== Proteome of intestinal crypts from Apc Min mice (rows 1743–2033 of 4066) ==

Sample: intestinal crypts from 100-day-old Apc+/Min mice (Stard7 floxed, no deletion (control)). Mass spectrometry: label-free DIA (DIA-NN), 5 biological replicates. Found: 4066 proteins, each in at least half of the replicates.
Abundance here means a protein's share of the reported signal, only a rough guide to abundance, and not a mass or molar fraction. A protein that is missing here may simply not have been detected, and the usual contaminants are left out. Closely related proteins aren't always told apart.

Rank,Gene,Protein id,Protein name,Abundance (ppm)
1743,Yipf3,Q3UDR8,Protein YIPF3,48
1744,Kiaa2013,Q91X21,Uncharacterized protein KIAA2013,48
1745,Carhsp1,Q9CR86,Calcium-regulated heat stable protein 1,48
1746,Pfas,Q5SUR0,Phosphoribosylformylglycinamidine synthase,48
1747,Fkbp3,Q62446,Peptidyl-prolyl cis-trans isomerase FKBP3,47
1748,Pcm1,Q9R0L6,Pericentriolar material 1 protein,47
1749,Utp3,Q9JI13,Something about silencing protein 10,47
1750,Arhgap1,Q5FWK3,Rho GTPase-activating protein 1,47
1751,Erbin,Q80TH2,Erbin,47
1752,Sycn,Q8VCK7,Syncollin,47
1753,Clca3b,E9PUL3,Chloride channel accessory 3B,47
1754,Ctbp2,P56546,C-terminal-binding protein 2,47
1755,Gsdmd,Q9D8T2,Gasdermin-D,47
1756,Scfd1,Q8BRF7,Sec1 family domain-containing protein 1,47
1757,Serpinb6,Q60854,Serpin B6,47
1758,Cbr4,Q91VT4,3-oxoacyl-[acyl-carrier-protein] reductase,47
1759,Ddx23,D3Z0M9,RNA helicase,47
1760,Suds3,Q8BR65,Sin3 histone deacetylase corepressor complex component SDS3,47
1761,Tmed4,Q8R1V4,Transmembrane emp24 domain-containing protein 4,47
1762,Rnf40,Q3U319,E3 ubiquitin-protein ligase BRE1B,47
1763,Lamb3,Q61087,Laminin subunit beta-3,47
1764,Selenoo,Q9DBC0,"Protein adenylyltransferase SelO, mitochondrial",47
1765,Acsm3,Q3UNX5,"Acyl-coenzyme A synthetase ACSM3, mitochondrial",47
1766,Mtmr6,Q8VE11,"Phosphatidylinositol-3,5-bisphosphate 3-phosphatase MTMR6",47
1767,Lsp1,P19973,Lymphocyte-specific protein 1,46
1768,Cndp2,Q9D1A2,Cytosolic non-specific dipeptidase,46
1769,Septin7,O55131,Septin-7,46
1770,Heatr1,G3X9B1,HEAT repeat-containing protein 1,46
1771,Abhd16a,Q9Z1Q2,Phosphatidylserine lipase ABHD16A,46
1772,Vps37c,Q8R105,Vacuolar protein sorting-associated protein 37C,46
1773,Itgb6,Q9Z0T9,Integrin beta-6,46
1774,Tsen34,Q8BMZ5,tRNA-splicing endonuclease subunit Sen34,46
1775,Bcas2,Q9D287,Pre-mRNA-splicing factor SPF27,46
1776,Cirbp,P60824,Cold-inducible RNA-binding protein,46
1777,Dapk3,O54784,Death-associated protein kinase 3,46
1778,Cxadr,P97792,Coxsackievirus and adenovirus receptor homolog,46
1779,Larp4b,Q6A0A2,La-related protein 4B,46
1780,Hras,Q61411,GTPase HRas,46
1781,Pip4k2a,O70172,Phosphatidylinositol 5-phosphate 4-kinase type-2 alpha,46
1782,Sult1b1,Q9QWG7,Sulfotransferase 1B1,46
1783,Fam98c,E9PYD1,"Family with sequence similarity 98, member C",46
1784,Anp32a,O35381,Acidic leucine-rich nuclear phosphoprotein 32 family member A,46
1785,Sri,Q6P069,Sorcin,46
1786,Erlin2,Q8BFZ9,Erlin-2,46
1787,Acp5,Q05117,Tartrate-resistant acid phosphatase type 5,46
1788,Imp4,Q8VHZ7,U3 small nucleolar ribonucleoprotein protein IMP4,46
1789,Nudt5,Q9JKX6,ADP-sugar pyrophosphatase,46
1790,Chlsn,Q9CXL3,Cholesin,45
1791,Fam3a,Q9D8T0,Protein FAM3A,45
1792,Dctn5,Q9QZB9,Dynactin subunit 5,45
1793,Tax1bp1,Q3UKC1,Tax1-binding protein 1 homolog,45
1794,Ndufb5,Q9CQH3,"NADH dehydrogenase [ubiquinone] 1 beta subcomplex subunit 5, mitochondrial",45
1795,Gdi2,Q61598,Rab GDP dissociation inhibitor beta,45
1796,Spcs2,Q9CYN2,Signal peptidase complex subunit 2,45
1797,Psmc1,P62192,26S proteasome regulatory subunit 4,45
1798,Nedd4l,Q8CFI0,E3 ubiquitin-protein ligase NEDD4-like,45
1799,Gnai2,P08752,Guanine nucleotide-binding protein G(i) subunit alpha-2,45
1800,Crkl,P47941,Crk-like protein,45
1801,Rrs1,Q9CYH6,Ribosome biogenesis regulatory protein homolog,45
1802,Sdhaf1,Q3U276,"Succinate dehydrogenase assembly factor 1, mitochondrial",45
1803,Myo1a,O88329,Unconventional myosin-Ia,45
1804,Gpatch8,A2A6A1,G patch domain-containing protein 8,45
1805,Gcn1,E9PVA8,Stalled ribosome sensor GCN1,45
1806,Ccar2,Q8VDP4,Cell cycle and apoptosis regulator protein 2,45
1807,Arhgap12,Q8C0D4,Rho GTPase-activating protein 12,45
1808,Rcc1,Q8VE37,Regulator of chromosome condensation,45
1809,Pon2,Q62086,Serum paraoxonase/arylesterase 2,45
1810,Plbd1,Q8VCI0,Phospholipase B-like 1,45
1811,Ino80c,Q8BHA0,INO80 complex subunit C,45
1812,Ptrh2,Q8R2Y8,"Peptidyl-tRNA hydrolase 2, mitochondrial",45
1813,Coq4,Q8BGB8,"Ubiquinone biosynthesis protein COQ4 homolog, mitochondrial",45
1814,Strn3,Q9ERG2,Striatin-3,45
1815,Epcam,Q99JW5,Epithelial cell adhesion molecule,44
1816,Dock1,Q8BUR4,Dedicator of cytokinesis protein 1,44
1817,Galnt3,P70419,Polypeptide N-acetylgalactosaminyltransferase 3,44
1818,Ampd2,Q9DBT5,AMP deaminase 2,44
1819,Nucb2,P81117,Nucleobindin-2,44
1820,Sphk2,Q9JIA7,Sphingosine kinase 2,44
1821,Fbp2,P70695,"Fructose-1,6-bisphosphatase isozyme 2",44
1822,Helb,Q6NVF4,DNA helicase B,44
1823,Micu1,Q8VCX5,"Calcium uptake protein 1, mitochondrial",44
1824,Tars1,Q9D0R2,"Threonine--tRNA ligase 1, cytoplasmic",44
1825,Bclaf1,Q8K019,Bcl-2-associated transcription factor 1,44
1826,Mptx1,Q8R1M8,Mucosal pentraxin,44
1827,Tbcb,Q9D1E6,Tubulin-folding cofactor B,44
1828,Luc7l3,Q5SUF2,Luc7-like protein 3,44
1829,Actr3b/Actr3,Q641P0,Actin-related protein 3B,44
1830,Ap1b1,O35643,AP-1 complex subunit beta-1,44
1831,Rprd1a,Q8VDS4,Regulation of nuclear pre-mRNA domain-containing protein 1A,44
1832,Ap1m1/Ap1m2,P35585,AP-1 complex subunit mu-1,44
1833,Cnbp,P53996,CCHC-type zinc finger nucleic acid binding protein,44
1834,Ndufs7,Q9DC70,"NADH dehydrogenase [ubiquinone] iron-sulfur protein 7, mitochondrial",44
1835,Mrpl4,Q9DCU6,Large ribosomal subunit protein uL4m,44
1836,Inpp5j,P59644,"Phosphatidylinositol 4,5-bisphosphate 5-phosphatase A",44
1837,Dab2ip,Q3UHC7,Disabled homolog 2-interacting protein,43
1838,Slc25a1,Q8JZU2,"Tricarboxylate transport protein, mitochondrial",43
1839,Nlrx1,Q3TL44,NLR family member X1,43
1840,Fam98b,Q80VD1,Protein FAM98B,43
1841,U2af1,Q9D883,Splicing factor U2AF 35 kDa subunit,43
1842,Gars1,Q9CZD3,Glycine--tRNA ligase,43
1843,Aars1,Q8BGQ7,"Alanine--tRNA ligase, cytoplasmic",43
1844,Dsc2,P55292,Desmocollin-2,43
1845,Ap2b1,Q9DBG3,AP-2 complex subunit beta,43
1846,Dnajc10,Q9DC23,DnaJ homolog subfamily C member 10,43
1847,Utp14a,Q640M1,U3 small nucleolar RNA-associated protein 14 homolog A,43
1848,Dnajc19,Q9CQV7,Mitochondrial import inner membrane translocase subunit TIM14,43
1849,Naa10,Q9QY36,N-alpha-acetyltransferase 10,43
1850,Celf1,P28659,CUGBP Elav-like family member 1,43
1851,Nrf1,Q9WU00,Nuclear respiratory factor 1,43
1852,Zbp1,Q9QY24,Z-DNA-binding protein 1,43
1853,Ncbp2,Q9CQ49,Nuclear cap-binding protein subunit 2,43
1854,Reep4,Q8K072,Receptor expression-enhancing protein 4,43
1855,Chrac1,Q9JKP8,Chromatin accessibility complex protein 1,43
1856,Sarg,Q8BI29,Specifically androgen-regulated gene protein,43
1857,Dclk1,Q9JLM8,Serine/threonine-protein kinase DCLK1,43
1858,Brd2,Q7JJ13,Bromodomain-containing protein 2,43
1859,Dcaf13,Q6PAC3,DDB1- and CUL4-associated factor 13,43
1860,Mrps26,Q80ZS3,Small ribosomal subunit protein mS26,43
1861,Nelfe,P19426,Negative elongation factor E,43
1862,Flii,Q9JJ28,Protein flightless-1 homolog,43
1863,Pds5a,Q6A026,Sister chromatid cohesion protein PDS5 homolog A,43
1864,Pde4dip,Q80YT7,Myomegalin,43
1865,H2-T23,P06339,"H-2 class I histocompatibility antigen, D-37 alpha chain",43
1866,Atg7,Q9D906,Ubiquitin-like modifier-activating enzyme ATG7,42
1867,Snrpa,Q62189,U1 small nuclear ribonucleoprotein A,42
1868,Pnkp,Q9JLV6,Bifunctional polynucleotide phosphatase/kinase,42
1869,Mrps2,Q924T2,Small ribosomal subunit protein uS2m,42
1870,Cdhr2,E9Q7P9,Cadherin-related family member 2,42
1871,Myo7b,Q99MZ6,Unconventional myosin-VIIb,42
1872,Rsl1d1,Q8BVY0,Ribosomal L1 domain-containing protein 1,42
1873,L2hgdh,Q91YP0,"L-2-hydroxyglutarate dehydrogenase, mitochondrial",42
1874,Bag2,Q91YN9,BAG family molecular chaperone regulator 2,42
1875,Ppp2r5e,Q61151,Serine/threonine-protein phosphatase 2A 56 kDa regulatory subunit epsilon isoform,42
1876,Sdf2l1,Q9ESP1,Stromal cell-derived factor 2-like protein 1,42
1877,Thoc1,Q8R3N6,THO complex subunit 1,42
1878,Akap8l,Q9R0L7,A-kinase anchor protein 8-like,42
1879,Xdh,Q00519,Xanthine dehydrogenase/oxidase,42
1880,Mcm7,Q61881,DNA replication licensing factor MCM7,42
1881,Hook3,Q8BUK6,Protein Hook homolog 3,42
1882,S100a14,Q9D2Q8,Protein S100-A14,42
1883,Xrcc6,P23475,X-ray repair cross-complementing protein 6,42
1884,Cluh,Q5SW19,Clustered mitochondria protein homolog,42
1885,Mgat4c,Q9D306,"Alpha-1,3-mannosyl-glycoprotein 4-beta-N-acetylglucosaminyltransferase C",42
1886,Atl2,Q6PA06,Atlastin-2,42
1887,Zmynd8,A2A482,"Zinc finger, MYND-type-containing 8",42
1888,Pon3,Q62087,Serum paraoxonase/lactonase 3,42
1889,Ncstn,P57716,Nicastrin,42
1890,Znf638,Q61464,Zinc finger protein 638,42
1891,Gbp7,Q91Z40,Guanylate-binding protein 7,42
1892,Psmd5,Q8BJY1,26S proteasome non-ATPase regulatory subunit 5,42
1893,Cux1,P53564,Homeobox protein cut-like 1,42
1894,Nup35,Q8R4R6,Nucleoporin NUP35,42
1895,Ecpas,Q6PDI5,Proteasome adapter and scaffold protein ECM29,41
1896,Nectin2,P32507,Nectin-2,41
1897,Acad9,Q8JZN5,"Complex I assembly factor ACAD9, mitochondrial",41
1898,Mprip,P97434,Myosin phosphatase Rho-interacting protein,41
1899,Fam83b,Q0VBM2,Protein FAM83B,41
1900,Gak,Q99KY4,Cyclin-G-associated kinase,41
1901,Add3,Q9QYB5,Gamma-adducin,41
1902,Kcmf1,Q80UY2,E3 ubiquitin-protein ligase KCMF1,41
1903,Arfgap1,Q9EPJ9,ADP-ribosylation factor GTPase-activating protein 1,41
1904,Zc3h14,Q8BJ05,Zinc finger CCCH domain-containing protein 14,41
1905,Slc7a6os,Q7TPE5,Probable RNA polymerase II nuclear localization protein SLC7A6OS,41
1906,Memo1,Q91VH6,Protein MEMO1,41
1907,Ppih,Q9D868,Peptidyl-prolyl cis-trans isomerase H,41
1908,Mccc1,Q99MR8,"Methylcrotonoyl-CoA carboxylase subunit alpha, mitochondrial",41
1909,Uba5,Q8VE47,Ubiquitin-like modifier-activating enzyme 5,41
1910,Fa2h,Q5MPP0,Fatty acid 2-hydroxylase,41
1911,Klc1,O88447,Kinesin light chain 1,41
1912,Galnt10,Q6P9S7,Polypeptide N-acetylgalactosaminyltransferase 10,41
1913,Med25,Q8VCB2,Mediator of RNA polymerase II transcription subunit 25,41
1914,Gm55359,A0A2I3BQS8,"Predicted gene, 55359",41
1915,Gpd2,Q64521,"Glycerol-3-phosphate dehydrogenase, mitochondrial",41
1916,Mgat4a,Q812G0,"Alpha-1,3-mannosyl-glycoprotein 4-beta-N-acetylglucosaminyltransferase A",41
1917,Lrrc40,Q9CRC8,Leucine-rich repeat-containing protein 40,41
1918,Pnisr,A2AJT4,Arginine/serine-rich protein PNISR,41
1919,Zfyve19,Q9DAZ9,Abscission/NoCut checkpoint regulator,41
1920,Supt5h,O55201,Transcription elongation factor SPT5,41
1921,Cars1,Q9ER72,"Cysteine--tRNA ligase, cytoplasmic",40
1922,Sec23ip,Q6NZC7,SEC23-interacting protein,40
1923,Cert1,Q9EQG9,Ceramide transfer protein,40
1924,Slc26a2,Q62273,Sulfate transporter,40
1925,Pgrmc2,Q80UU9,Membrane-associated progesterone receptor component 2,40
1926,Nup85,Q8R480,Nuclear pore complex protein Nup85,40
1927,Myo5b,P21271,Unconventional myosin-Vb,40
1928,Nudcd2,Q9CQ48,NudC domain-containing protein 2,40
1929,Wasl,Q91YD9,Actin nucleation-promoting factor WASL,40
1930,Rtn4,Q99P72,Reticulon-4,40
1931,Xylb,Q3TNA1,Xylulose kinase,40
1932,Lamb2,Q61292,Laminin subunit beta-2,40
1933,Nr3c1,P06537,Glucocorticoid receptor,40
1934,Fabp5,Q05816,Fatty acid-binding protein 5,40
1935,4931406C07Rik,A0A1L1SSF8,RIKEN cDNA 4931406C07 gene,40
1936,Gtf2i,Q9ESZ8,General transcription factor II-I,40
1937,Sytl2,Q99N50,Synaptotagmin-like protein 2,40
1938,Dis3l2,Q8CI75,DIS3-like exonuclease 2,40
1939,Acat2,Q8CAY6,"Acetyl-CoA acetyltransferase, cytosolic",40
1940,Polr2d,Q9D7M8,DNA-directed RNA polymerase II subunit RPB4,40
1941,Rdh11,Q9QYF1,Retinol dehydrogenase 11,40
1942,Dazap1,Q9JII5,DAZ-associated protein 1,40
1943,Wdr13,Q91V09,WD repeat-containing protein 13,39
1944,Svs4,P18419,Seminal vesicle secretory protein 4,39
1945,Cldn3,Q9Z0G9,Claudin-3,39
1946,Tpp2,Q64514,Tripeptidyl-peptidase 2,39
1947,Dnpep,Q9Z2W0,Aspartyl aminopeptidase,39
1948,Rpap1,Q80TE0,RNA polymerase II-associated protein 1,39
1949,Ado,Q6PDY2,2-aminoethanethiol dioxygenase,39
1950,Tbc1d1,Q60949,TBC1 domain family member 1,39
1951,Bsdc1,Q80Y55,BSD domain-containing protein 1,39
1952,Pam16,Q9CQV1,Mitochondrial import inner membrane translocase subunit TIM16,39
1953,Chd1,P40201,Chromodomain-helicase-DNA-binding protein 1,39
1954,1810065E05Rik,Q5NC41,RIKEN cDNA 1810065E05 gene,39
1955,Prrc2c,Q3TLH4,Protein PRRC2C,39
1956,Trip12,G5E870,E3 ubiquitin-protein ligase TRIP12,39
1957,Tor1aip1,Q921T2,Torsin-1A-interacting protein 1,39
1958,Terf2,O35144,Telomeric repeat-binding factor 2,39
1959,Dync1li2,Q6PDL0,Cytoplasmic dynein 1 light intermediate chain 2,39
1960,Kri1,Q8VDQ9,Protein KRI1 homolog,39
1961,Mrpl1,Q99N96,Large ribosomal subunit protein uL1m,39
1962,Ripk1,Q60855,Receptor-interacting serine/threonine-protein kinase 1,39
1963,Phrf1,A6H619,PHD and RING finger domain-containing protein 1,39
1964,Golph3l,Q8R088,Golgi phosphoprotein 3-like,39
1965,Rpap3,Q9D706,RNA polymerase II-associated protein 3,39
1966,Plekhf2,Q91WB4,Pleckstrin homology domain-containing family F member 2,39
1967,Rad50,P70388,DNA repair protein RAD50,39
1968,Appl1,Q8K3H0,DCC-interacting protein 13-alpha,39
1969,Ndrg3,Q9QYF9,Protein NDRG3,39
1970,Acad10,Q8K370,Acyl-CoA dehydrogenase family member 10,38
1971,Esyt1,Q3U7R1,Extended synaptotagmin-1,38
1972,Gns,Q8BFR4,N-acetylglucosamine-6-sulfatase,38
1973,Blnk,Q9QUN3,B-cell linker protein,38
1974,Muc3,E9PWP7,"Mucin 3, intestinal",38
1975,Nudt9,Q8BVU5,"ADP-ribose pyrophosphatase, mitochondrial",38
1976,Ndufa1,O35683,NADH dehydrogenase [ubiquinone] 1 alpha subcomplex subunit 1,38
1977,Slc4a4,O88343,Electrogenic sodium bicarbonate cotransporter 1,38
1978,Galnt7,Q80VA0,N-acetylgalactosaminyltransferase 7,38
1979,Cwc15,Q9JHS9,Spliceosome-associated protein CWC15 homolog,38
1980,Prr14,Q7TPN9,Proline-rich protein 14,38
1981,2900026A02Rik,A0A1B0GR85,RIKEN cDNA 2900026A02 gene,38
1982,Fkbp8,O35465,Peptidyl-prolyl cis-trans isomerase FKBP8,38
1983,Ush1c,Q9ES64,Harmonin,38
1984,Ptcd3,Q14C51,Small ribosomal subunit protein mS39,38
1985,Prkra,Q9WTX2,Interferon-inducible double-stranded RNA-dependent protein kinase activator A,38
1986,Mix23,Q8R3Q6,Protein MIX23,38
1987,Kbtbd11,Q8BNW9,Kelch repeat and BTB domain-containing protein 11,38
1988,Clip2,Q9Z0H8,CAP-Gly domain-containing linker protein 2,38
1989,Got1,P05201,"Aspartate aminotransferase, cytoplasmic",38
1990,Bcl10,Q9Z0H7,B-cell lymphoma/leukemia 10,38
1991,Chst4,Q9R1I1,Carbohydrate sulfotransferase 4,38
1992,Nap1l1,P28656,Nucleosome assembly protein 1-like 1,38
1993,Sh3d19,Q91X43,SH3 domain-containing protein 19,38
1994,Akr1b8,P45377,Aldose reductase-related protein 2,38
1995,Brd4,Q9ESU6,Bromodomain-containing protein 4,38
1996,Gfm2,Q8R2Q4,"Ribosome-releasing factor 2, mitochondrial",38
1997,Nop16,Q9CPT5,Nucleolar protein 16,38
1998,Sct,Q08535,Secretin,38
1999,Wnk1,P83741,Serine/threonine-protein kinase WNK1,38
2000,St3gal3,P97325,"CMP-N-acetylneuraminate-beta-1,4-galactoside alpha-2,3-sialyltransferase",38
2001,Slx9,P58468,Ribosome biogenesis protein SLX9 homolog,38
2002,Apoo,Q9DCZ4,MICOS complex subunit Mic26,38
2003,Mccc2,Q3ULD5,"Methylcrotonoyl-CoA carboxylase beta chain, mitochondrial",38
2004,Tmprss4,Q8VCA5,Transmembrane protease serine 4,38
2005,Stat6,P52633,Signal transducer and transcription activator 6,38
2006,Dlg3,P70175,Disks large homolog 3,38
2007,Rock2,P70336,Rho-associated protein kinase 2,37
2008,Cbx5,Q61686,Chromobox protein homolog 5,37
2009,Zdhhc5,Q8VDZ4,Palmitoyltransferase ZDHHC5,37
2010,Znf326,O88291,DBIRD complex subunit ZNF326,37
2011,Otc,P11725,"Ornithine transcarbamylase, mitochondrial",37
2012,Stard4,Q99JV5,StAR-related lipid transfer protein 4,37
2013,Smarca2,Q6DIC0,SWI/SNF-related matrix-associated actin-dependent regulator of chromatin subfamily A member 2,37
2014,Evpl,Q9D952,Envoplakin,37
2015,Cdc42,P60766,Cell division control protein 42 homolog,37
2016,Mecp2,Q9Z2D6,Methyl-CpG-binding protein 2,37
2017,Taf4,A0A2I3BPN6,TATA-box-binding protein-associated factor 4,37
2018,Stam2,O88811,Signal transducing adapter molecule 2,37
2019,Stard10,Q9JMD3,START domain-containing protein 10,37
2020,Micu2,Q8CD10,"Calcium uptake protein 2, mitochondrial",37
2021,Sec62,Q8BU14,Translocation protein SEC62,37
2022,Dis3,Q9CSH3,Exosome complex exonuclease RRP44,37
2023,Ankzf1,Q80UU1,tRNA endonuclease ANKZF1,37
2024,Prodh,Q9WU79,"Proline dehydrogenase 1, mitochondrial",37
2025,Snx6,Q6P8X1,Sorting nexin-6,37
2026,Tecr,Q9CY27,Very-long-chain enoyl-CoA reductase,37
2027,Rps19bp1,Q8C6B9,Active regulator of SIRT1,37
2028,Abhd6,Q8R2Y0,Monoacylglycerol lipase ABHD6,37
2029,Gigyf2,Q6Y7W8,GRB10-interacting GYF protein 2,37
2030,Mrpl40,Q9Z2Q5,Large ribosomal subunit protein mL40,37
2031,S100a11,P50543,Protein S100-A11,37
2032,Egfr,Q01279,Epidermal growth factor receptor,37
2033,Espn,Q9ET47,Espin,37